== DHCR24 Delta(24)-sterol reductase in Homo sapiens (entries 1 to 294 of 884) ==

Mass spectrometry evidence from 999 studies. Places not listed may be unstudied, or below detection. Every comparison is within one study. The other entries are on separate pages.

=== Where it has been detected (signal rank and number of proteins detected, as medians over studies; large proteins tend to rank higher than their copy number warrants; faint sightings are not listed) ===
* granulosa cells	no. 23 of 4000 (4 studies, 12 to 32)
* CaOV3 cells	no. 120 of 5000 (1 study)
* glioblastoma stem cells	no. 93 of 2900 (2 studies, 83 to 100)
* organotypic epidermis	no. 180 of 6700 (1 study)
* glioma stem cells	no. 190 of 7000 (3 studies, 160 to 2200)
* adrenal gland	no. 240 of 6300 (3 studies, 81 to 1100)
* PEO1 cells	no. 250 of 6300 (1 study)
* neural stem cells	no. 340 of 8400 (2 studies, 220 to 450)
* Huh7 cells (Homo sapiens with MERS coronavirus)	no. 350 of 6900 (1 study)
* Calu-3 cells	no. 360 of 7400 (2 studies, 340 to 390)
* C3A cells	no. 250 of 3400 (1 study)
* adrenal medulla	no. 210 of 2400 (1 study)
* JHOC-5 cells	no. 380 of 6900 (2 studies, 350 to 410)
* Huh7 cells (Homo sapiens with Dengue virus)	no. 200 of 1800 (1 study)
* KURAMOCHI cells	no. 340 of 5100 (1 study)
* Huh7 cells (Homo sapiens with SARS coronavirus)	no. 400 of 6500 (1 study)
* Calu-3 cells (Homo sapiens with Severe acute respiratory syndrome coronavirus 2)	no. 430 of 7400 (4 studies, 160 to 1400)
* CuFi-5 cells	no. 310 of 3700 (1 study)
* iPSC-derived cardiomyocyte differentiation culture	no. 350 of 4400 (1 study)
* CD8+ CAR-T cells	no. 430 of 6400 (1 study)
* OVCAR-3 cells	no. 520 of 8700 (2 studies, 260 to 770)
* CD4+ CAR-T cells	no. 410 of 5100 (1 study)
* Huh7 cells	no. 480 of 6900 (13 studies, middle half 280 to 910)
* LS174T cells	no. 460 of 6000 (1 study)
* proximal tubular epithelial cells	no. 480 of 6400 (1 study)
* OV231 cells	no. 510 of 7200 (1 study)
* BEAS-2B cells	no. 440 of 5100 (2 studies, 390 to 480)
* pluripotent stem cells	no. 460 of 5600 (1 study)
* AC16 cells	no. 510 of 6500 (2 studies, 490 to 540)
* iPSC-derived astrocytes (Homo sapiens with JC polyomavirus)	no. 560 of 7600 (1 study)
* Huh-7 Lunet cells	no. 350 of 2700 (1 study)
* Huh7 cells (Homo sapiens with Zika virus)	no. 290 of 1800 (1 study)
* SK-MEL-147 cells	no. 600 of 8000 (1 study)
* NUGC-4 cells	no. 330 of 2300 (1 study)
* Huh7 cells (Homo sapiens with Severe acute respiratory syndrome coronavirus 2)	no. 530 of 5900 (2 studies, 230 to 820)
* Huh7 cells (Homo sapiens with Poliovirus)	no. 290 of 1800 (1 study)
* low-grade serous ovarian cancer cells	no. 400 of 3400 (1 study)
* SK-N-SH cells (Homo sapiens with West Nile virus)	no. 400 of 3200 (1 study)
* induced hepatocytes	no. 550 of 5900 (1 study)
* HBEC3-KT cells	no. 500 of 4600 (1 study)
* iPSC-derived neurons	no. 610 of 6800 (6 studies, 410 to 1200)
* RMG-1 cells	no. 380 of 2500 (1 study)
* MNT-1 cells	no. 580 of 5800 (2 studies, 460 to 700)
* LX-2 cells	no. 660 of 7300 (2 studies, 430 to 890)
* RERF-LC-KJ cells	no. 440 of 3300 (1 study)
* trophectoderm-like cells	no. 730 of 8600 (1 study)
* NT2-D1 cells	no. 550 of 4800 (1 study)
* N/TERT-1 keratinocytes	no. 660 of 6900 (1 study)
* HepG2 cells	no. 620 of 5800 (21 studies, middle half 380 to 950)
* Hep3B2.1-7 cells	no. 660 of 6600 (1 study)
* HMC3 cells	no. 730 of 8100 (2 studies, 690 to 780)
* HT-29 cells	no. 710 of 7500 (5 studies, 140 to 2500)
* LUHMES cells	no. 580 of 4700 (2 studies, 570 to 590)
* gingival fibroblasts (Homo sapiens with Human alphaherpesvirus 1)	no. 620 of 5200 (1 study)
* RCC4 cells	no. 690 of 6300 (1 study)
* intracellular in epithelial cells (Pseudomonas aeruginosa with Homo sapiens)	no. 570 of 4200 (1 study)
* MEG-01 cells	no. 760 of 7300 (2 studies, 490 to 1000)
* induced pluripotent stem cells	no. 740 of 7000 (20 studies, middle half 520 to 1100)
* GP2d cells	no. 700 of 6200 (1 study)
* Mast97 cells	no. 840 of 8700 (1 study)
* cholangiocytes	no. 780 of 7500 (1 study)
* NT2 cells	no. 710 of 6100 (2 studies, 480 to 950)
* intestinal organoid monolayers (Homo sapiens with microbial community)	no. 730 of 6300 (1 study)
* ABC-1 cells	no. 530 of 3300 (1 study)
* hepatocyte spheroids	no. 530 of 3200 (3 studies, 410 to 1100)
* BT-20 cells	no. 730 of 6000 (2 studies, 690 to 760)
* hepatocytes	no. 560 of 3500 (7 studies, 290 to 890)
* liver sinusoidal endothelial cells	no. 790 of 6800 (1 study)
* limbal epithelial stem cells	no. 610 of 4100 (1 study)
* liver spheroids	no. 580 of 3700 (2 studies, 380 to 780)
* prostate cancer cells	no. 810 of 7100 (3 studies, 130 to 1100)
* A673 cells	no. 740 of 5900 (2 studies, 740 to 750)
* OMM2.3 cells	no. 560 of 3300 (1 study)
* jejunal enteroids	no. 810 of 6700 (1 study)
* stem cell-derived cerebral organoids	no. 740 of 5600 (1 study)
* SW1463 cells	no. 920 of 8600 (1 study)
* SNU-423 cells	no. 810 of 6600 (1 study)
* neuroepithelial stem cells	no. 570 of 3200 (1 study)
* iPSC-derived cardiac cells	no. 840 of 6800 (1 study)
* enteroids	no. 810 of 6300 (1 study)
* BLM cells	no. 900 of 7700 (1 study)
* Hs 578T cells	no. 780 of 5800 (1 study)
* HepaRG cells	no. 490 of 2200 (3 studies, 430 to 710)
* H441 cells	no. 900 of 7600 (3 studies, 810 to 1200)
* HUVEC-CS cells	no. 810 of 5900 (1 study)
* SaOS-2 cells	no. 790 of 5400 (2 studies, 690 to 880)
* primary hepatocytes	no. 760 of 4900 (3 studies, 740 to 860)
* SW1710 cells	no. 550 of 2500 (1 study)
* HBLAK cells	no. 540 of 2400 (1 study)
* MKN45 cells	no. 540 of 2400 (1 study)
* prostate tumor orthograft (Homo sapiens with Mus musculus)	no. 590 of 3000 (1 study)
* GAMG cells	no. 930 of 7000 (2 studies, 450 to 1400)
* diffuse intrinsic pontine glioma cells	no. 570 of 2600 (1 study)
* KG-1 cells	no. 870 of 6000 (1 study)
* embryonic stem cells	no. 950 of 7100 (6 studies, 450 to 1700)
* HFE145 cells	no. 560 of 2400 (1 study)
* MDA-MB-468 cells	no. 860 of 5600 (5 studies, 680 to 1400)
* OV81.2 cells	no. 980 of 7200 (1 study)
* ACHN cells	no. 680 of 3400 (1 study)
* U251 cells	no. 860 of 5400 (3 studies, 760 to 1200)
* cervical squamous cell carcinoma cells	no. 930 of 6300 (1 study)
* neural progenitor cells	no. 940 of 6500 (4 studies, 260 to 1300)
* MDA-MB-415 cells	no. 740 of 4000 (1 study)
* 3D bone model	no. 690 of 3300 (1 study)
* liver	no. 810 of 4700 (20 studies, middle half 720 to 1100)
* LNCaP cells	no. 840 of 5000 (8 studies, middle half 650 to 1200)
* intestinal epithelial cell monolayers	no. 890 of 5500 (1 study)
* COR-L24 cells	no. 1100 of 8500 (1 study)
* podocytes	no. 630 of 2700 (2 studies, 560 to 690)
* NCI-H660 cells	no. 1200 of 9500 (1 study)
* SEM cells	no. 1100 of 8100 (1 study)
* 1321N1 cells	no. 1300 of 11000 (1 study)
* 2-cell embryo	no. 990 of 6100 (1 study)
* SU.86.86 cells	no. 1100 of 7900 (1 study)
* amniotic fluid cells	no. 660 of 2700 (1 study)
* germinal vesicle oocytes	no. 990 of 6000 (1 study)
* HEL cells	no. 950 of 5500 (1 study)
* BxPC-3 cells	no. 750 of 3400 (2 studies)
* HEL92.1.7 cells	no. 990 of 5800 (1 study)
* T24 cells	no. 1000 of 6400 (2 studies, 1000 to 1100)
* Merkel cell carcinoma xenograft tumor (Homo sapiens with Mus musculus)	no. 1400 of 11000 (1 study)
* CD4+ T cells	no. 1200 of 7700 (3 studies, 300 to 3300)
* NCI-H1975 cells	no. 990 of 5500 (2 studies, 970 to 1000)
* IGROV1 cells	no. 970 of 5200 (1 study)
* mature monocyte-derived dendritic cells (Homo sapiens with human herpesvirus 2)	no. 840 of 3800 (1 study)
* VM-Cub-1 cells	no. 670 of 2400 (1 study)
* NIH:OVCAR-3 cells	no. 960 of 4900 (1 study)
* 293T cells (Homo sapiens with Severe acute respiratory syndrome coronavirus 2)	no. 1200 of 7600 (1 study)
* SF188 cells	no. 720 of 2800 (1 study)
* iPSC-derived cardioids	no. 930 of 4600 (1 study)
* KCNR cells	no. 1300 of 8700 (1 study)
* epidermis	no. 530 of 1400 (2 studies, 170 to 890)
* OKF6/TERT1 cells	no. 910 of 4100 (1 study)
* gastric cancer cell lines	no. 1200 of 7500 (1 study)
* hCMEC/D3 cells	no. 1100 of 5500 (2 studies, 620 to 1500)
* T47D cells	no. 1100 of 5600 (5 studies, 660 to 2100)
* cultured cancer cells	no. 1300 of 8300 (1 study)
* HAP1 cells	no. 1200 of 7100 (11 studies, middle half 1000 to 1900)
* AGS cells	no. 1100 of 5300 (3 studies, 900 to 1400)
* cerebral organoids	no. 1100 of 5400 (7 studies, 720 to 3000)
* SK-MEL-2 cells	no. 1200 of 6600 (1 study)
* Ewing sarcoma cells	no. 1300 of 7300 (1 study)
* bronchial epithelial cells	no. 920 of 3700 (3 studies, 810 to 1200)
* SET-2 cells	no. 1200 of 5900 (1 study)
* 1BR3-hTERT cells	no. 1300 of 7400 (1 study)
* MCF10A cells	no. 1200 of 6000 (8 studies, middle half 1000 to 1700)
* HepAD38 cells	no. 1000 of 4400 (1 study)
* RT-112 cells	no. 770 of 2600 (1 study)
* monocyte-derived mature dendritic cells (Homo sapiens with Human alphaherpesvirus 2)	no. 960 of 3900 (1 study)
* MOLM-13 cells	no. 1200 of 5800 (3 studies, 920 to 2100)
* HL-60 cells	no. 1100 of 5400 (5 studies, 670 to 3200)
* MV4-11 cells	no. 1200 of 6300 (6 studies, 670 to 2800)
* head and neck squamous cell carcinoma tumor	no. 1500 of 9200 (1 study)
* OMM2.5 cells	no. 900 of 3400 (1 study)
* A-498 cells	no. 1100 of 5300 (2 studies, 920 to 1400)
* DU145 cells	no. 1200 of 6200 (2 studies, 990 to 1500)
* KG-1a cells	no. 1200 of 6000 (1 study)
* N/TERT keratinocytes	no. 1100 of 4700 (1 study)
* BPH1 cells	no. 630 of 1600 (1 study)
* 786-O cells	no. 530 of 1100 (4 studies, 75 to 980)
* A431 cells	no. 1300 of 6200 (4 studies, 490 to 1400)
* hepatic stellate cells	no. 1300 of 6400 (1 study)
* 1411H cells	no. 740 of 2100 (1 study)
* BT-474 cells	no. 1300 of 6100 (3 studies, 730 to 2100)
* tumor pericytes	no. 1200 of 5600 (1 study)
* microglia	no. 1400 of 7200 (1 study)
* bone marrow mesenchymal stem cells	no. 1400 of 7100 (1 study)
* U-87 MG cells	no. 1400 of 7400 (3 studies, 300 to 2700)
* lung tumor	no. 1400 of 6600 (3 studies, 1300 to 2200)
* mature monocyte-derived dendritic cells	no. 1000 of 3800 (1 study)
* iPSC-derived macrophages	no. 1100 of 4500 (4 studies, 390 to 1600)
* melanoma	no. 1500 of 7300 (3 studies, 1400 to 3300)
* 293T cells	no. 1300 of 5400 (2 studies, 1200 to 1300)
* metastatic pancreatic ductal adenocarcinoma tumor	no. 1400 of 7000 (1 study)
* skin	no. 1100 of 4100 (6 studies, 670 to 3500)
* iPSC-derived cortical neurons	no. 1300 of 5500 (2 studies, 1100 to 1500)
* 2102Ep cells	no. 990 of 3200 (1 study)
* HCCLM3 cells	no. 1300 of 5800 (1 study)
* Mono-Mac-6 cells	no. 1400 of 6000 (1 study)
* telencephalic organoids	no. 1400 of 5900 (1 study)
* keratinocytes	no. 1100 of 4100 (6 studies, 460 to 2000)
* SK-HEP-1 cells	no. 1100 of 3600 (1 study)
* iPSC-derived dopaminergic neurons	no. 1700 of 8800 (1 study)
* valve interstitial cells	no. 1500 of 7600 (1 study)
* HCC1937 cells	no. 1100 of 4100 (1 study)
* bladder cancer cell lines	no. 1200 of 4900 (1 study)
* RD cells	no. 1600 of 7700 (2 studies, 770 to 2400)
* ML-2 cells	no. 1400 of 5800 (1 study)
* OCI-AML3 cells	no. 1200 of 4300 (3 studies, 930 to 1400)
* Ishikawa cells	no. 1300 of 5400 (2 studies, 890 to 1700)
* RS4;11 cells	no. 1400 of 5800 (1 study)
* 92-1 cells	no. 980 of 2900 (1 study)
* glioblastoma cells	no. 1300 of 5400 (4 studies, 740 to 3700)
* iPSC-derived midbrain dopaminergic neurons	no. 1500 of 6800 (2 studies, 840 to 2200)
* nasal epithelium ALI culture (Homo sapiens with Severe acute respiratory syndrome coronavirus 2)	no. 1200 of 4300 (1 study)
* induced neurons	no. 1400 of 5900 (5 studies, 350 to 2000)
* cytotrophoblast progenitor cells	no. 980 of 2900 (1 study)
* iPSC-derived microglia	no. 1500 of 6500 (3 studies, 1000 to 2000)
* pancreatic cancer cells	no. 1400 of 6300 (3 studies, 1100 to 1800)
* PLB-985 cells	no. 1400 of 5900 (1 study)
* iPS cells	no. 1100 of 3400 (5 studies, 870 to 1100)
* HEK293A cells	no. 1200 of 4400 (1 study)
* HCT116 cells	no. 1400 of 5700 (28 studies, middle half 1100 to 2000)
* testis	no. 1100 of 3900 (2 studies, 500 to 1800)
* HPAC cells	no. 1400 of 6100 (1 study)
* Caco-2 cells	no. 1200 of 4500 (5 studies, 840 to 2100)
* bronchial epithelial cells (Homo sapiens with Severe acute respiratory syndrome-related coronavirus)	no. 1400 of 5400 (1 study)
* monocyte-derived macrophages	no. 1200 of 3900 (10 studies, middle half 1000 to 1400)
* osteosarcoma cells	no. 1600 of 7100 (1 study)
* PSN1 cells	no. 1800 of 8900 (1 study)
* esophagus	no. 1400 of 5800 (3 studies, 300 to 2900)
* iPSC-derived neuronal cells	no. 1600 of 7600 (1 study)
* LS1034 cells	no. 1700 of 7900 (1 study)
* NB4 cells	no. 1300 of 4900 (2 studies, 1100 to 1500)
* prostate cancer organoids	no. 1600 of 7100 (1 study)
* endothelial cells	no. 980 of 2700 (2 studies, 630 to 1300)
* KGN cells	no. 1200 of 4100 (3 studies, 660 to 1800)
* MM6 cells	no. 1500 of 5900 (1 study)
* MCF-7 cells	no. 1300 of 4600 (27 studies, middle half 1100 to 1800)
* fibroblasts	no. 1500 of 5700 (6 studies, 260 to 3100)
* Jurkat cells	no. 1500 of 6500 (11 studies, middle half 1300 to 1900)
* skin organoid epidermis	no. 1600 of 7100 (1 study)
* T-ALL cells	no. 890 of 2100 (1 study)
* bronchial epithelial cells (Homo sapiens with Severe acute respiratory syndrome coronavirus 2)	no. 1400 of 5400 (1 study)
* U1 cells (Homo sapiens with Human immunodeficiency virus 1)	no. 1600 of 6400 (1 study)
* RKO cells	no. 1500 of 5600 (8 studies, middle half 1300 to 1700)
* brown adipocytes	no. 1100 of 3100 (1 study)
* SW480 cells	no. 1600 of 6700 (8 studies, middle half 1200 to 2300)
* DLD-1 cells	no. 1300 of 4600 (7 studies, 390 to 2300)
* mature monocyte-derived dendritic cells (Homo sapiens with human herpesvirus 1)	no. 1200 of 3800 (1 study)
* HPNE cells	no. 1400 of 4900 (1 study)
* monocyte-derived mature dendritic cells	no. 1200 of 3900 (1 study)
* liver metastasis	no. 1700 of 7000 (1 study)
* monocyte-derived mature dendritic cells (Homo sapiens with Human alphaherpesvirus 1)	no. 1300 of 3900 (1 study)
* pancreatic stellate cells	no. 1300 of 4200 (1 study)
* CHME3 cells	no. 1200 of 3800 (1 study)
* nasal epithelium ALI culture	no. 1300 of 4300 (1 study)
* brain microvascular endothelial cells	no. 1400 of 4900 (5 studies, 1200 to 1500)
* NUGC cells	no. 960 of 2200 (1 study)
* Caki-2 cells	no. 1200 of 3300 (1 study)
* EBC-1 cells	no. 1700 of 7100 (1 study)
* LM3 cells	no. 1500 of 5300 (1 study)
* IMR-32 cells	no. 1100 of 3200 (1 study)
* SK-MEL-28 cells	no. 1700 of 7000 (2 studies, 1600 to 1800)
* BT-549 cells	no. 1700 of 7000 (3 studies, 1000 to 2000)
* iPSC-derived neural stem cells (Homo sapiens with Zika virus)	no. 800 of 1500 (1 study)
* A375R cells	no. 1600 of 5600 (1 study)
* iPSC-derived cardiomyocytes	no. 1600 of 6100 (6 studies, 800 to 3200)
* HGEK-16 gingival keratinocytes (Homo sapiens with Aggregatibacter actinomycetemcomitans)	no. 1200 of 3300 (1 study)
* H1944 cells	no. 1100 of 2700 (1 study)
* embryoid bodies	no. 1800 of 7200 (1 study)
* HGEK-16 gingival keratinocytes	no. 1200 of 3100 (1 study)
* DAOY cells	no. 1600 of 5900 (2 studies, 860 to 2400)
* iPSC-derived astrocytes	no. 1700 of 6800 (4 studies, 880 to 3300)
* IMR-90 cells	no. 1800 of 7500 (1 study)
* NCI-H292 cells	no. 950 of 2000 (1 study)
* Caco-2 cells (Homo sapiens with Severe acute respiratory syndrome coronavirus 2)	no. 1500 of 5100 (4 studies, 820 to 2200)
* AsPC-1 cells	no. 1500 of 5300 (2 studies, 1400 to 1700)
* colon organoids	no. 1600 of 5400 (2 studies, 1200 to 1900)
* bile duct	no. 1400 of 4600 (1 study)
* MAST109 cells	no. 2000 of 8700 (1 study)
* SW1990 cells	no. 1800 of 7000 (1 study)
* trophoblast stem cells	no. 1500 of 5200 (2 studies, 1100 to 2000)
* SK-OV-3 cells	no. 1500 of 4900 (2 studies, 720 to 2300)
* cardiac microtissue	no. 1200 of 3300 (1 study)
* HEK293T cells	no. 1600 of 5600 (35 studies, middle half 1200 to 2200)
* HaCaT cells	no. 1500 of 4900 (6 studies, 990 to 1900)
* cortical neurons	no. 1000 of 2200 (1 study)
* HMy2.C1R cells	no. 1900 of 7700 (1 study)
* U937 cells	no. 1600 of 5400 (6 studies, 1300 to 1800)
* KYSE-270 cells	no. 2000 of 8300 (1 study)
* UPMM3 cells	no. 1200 of 3200 (1 study)
* SGBS preadipocytes	no. 1100 of 2600 (1 study)
* HGEK-16 gingival keratinocytes (Homo sapiens with Aggregatibacter aphrophilus)	no. 1300 of 3300 (1 study)
* blastocyst	no. 1700 of 5800 (1 study)
* UPMM2 cells	no. 1200 of 3000 (1 study)
* MUTZ-3 cells	no. 1400 of 4200 (1 study)
* urothelial tumoroids	no. 1400 of 3800 (1 study)
* D283 Med cells	no. 2200 of 9600 (1 study)
* SK-BR-3 cells	no. 1700 of 5600 (3 studies, 1300 to 2300)
* LS180 cells	no. 2300 of 11000 (1 study)
* MO3.13 cells	no. 920 of 1700 (3 studies, 850 to 1600)
* Caki-1 cells	no. 1200 of 2800 (2 studies, 990 to 1400)
* brain organoids (Homo sapiens with Oropouche virus)	no. 1600 of 5200 (1 study)
* HFF-1 cells	no. 1500 of 4700 (4 studies, 980 to 1700)
* dermal microvascular endothelial cells	no. 1800 of 6700 (2 studies, 610 to 3000)
* HEK293 cells	no. 1800 of 6600 (39 studies, middle half 1400 to 2700)
* colorectal cancer organoids	no. 1800 of 6200 (3 studies, 1100 to 1800)
* ARPE-19 cells	no. 1800 of 6600 (2 studies, 1400 to 2200)
* dermal fibroblasts	no. 1700 of 5800 (6 studies, 870 to 4000)
* SNU-C5 cells (Homo sapiens with Escherichia coli)	no. 2200 of 9100 (1 study)
* K029A cells	no. 1800 of 6600 (1 study)
* VCaP cells	no. 1800 of 6300 (2 studies, 1200 to 2400)
* foreskin fibroblasts	no. 1600 of 5100 (2 studies, 680 to 2600)